dis-3, Probable exosome complex exonuclease RRP44 in Caenorhabditis elegans [Q17632]

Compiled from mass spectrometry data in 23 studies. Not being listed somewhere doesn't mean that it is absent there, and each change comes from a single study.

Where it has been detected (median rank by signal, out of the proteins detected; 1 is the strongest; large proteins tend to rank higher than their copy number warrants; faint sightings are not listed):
  whole animal | #1400 of 4700 (4 studies, 1000 to 1800)
  young adult | #1500 of 5200 (2 studies, 1300 to 1700)
  embryo | #1000 of 1900 (1 study)
  gonad | #1200 of 2500 (1 study)
  larva | #1400 of 3300 (1 study)
  L4 larva | #1900 of 6000 (1 study)
  whole body | #2000 of 5100 (7 studies, 1200 to 2900)
  whole organism | #2000 of 4500 (5 studies, 1200 to 2700)
  dauer larva | #1700 of 3100 (1 study)
  gravid adult | #2300 of 3400 (1 study)

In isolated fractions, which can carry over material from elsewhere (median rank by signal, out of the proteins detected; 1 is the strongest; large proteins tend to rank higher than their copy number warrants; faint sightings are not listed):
  L4 larva, mitochondria | #1400 of 5900 (1 study)

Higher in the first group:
  ncl-1 RNAi vs control RNAi at adult day 2 — whole adult Caenorhabditis elegans worms fed E. coli HT115 — 1.6x (n=5)
  ncl-1 RNAi vs control RNAi at adult day 6 — whole adult Caenorhabditis elegans worms fed E. coli HT115 — 1.9x (n=5)
  ncl-1 RNAi vs control RNAi at adult day 12 — whole adult Caenorhabditis elegans worms fed E. coli HT115 — 2.1x (n=5)

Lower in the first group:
  added Sip1 vs no added chaperone — soluble fraction of lysate from non-synchronized hsp-17 deletion Caenorhabditis elegans heated at 37 °C — 2.8x (n=4)
  day 5 vs day 1 of adulthood, wild type — whole adult C. elegans worms — 1.9x (n=4)

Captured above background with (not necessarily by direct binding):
  Sip1 pull-down vs pre-immune serum control, at 20 °C — antiserum co-immunoprecipitations from lysate of mixed-stage Caenorhabditis elegans worms — 2.4x (n=3)
  Hsp16.2 pull-down vs pre-immune serum control, at 20 °C — antiserum co-immunoprecipitations from lysate of mixed-stage Caenorhabditis elegans worms — 3x (n=3)

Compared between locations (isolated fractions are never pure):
  gonad vs intestine, tissue pooled from five worms — Caenorhabditis elegans — 18x higher (n=4)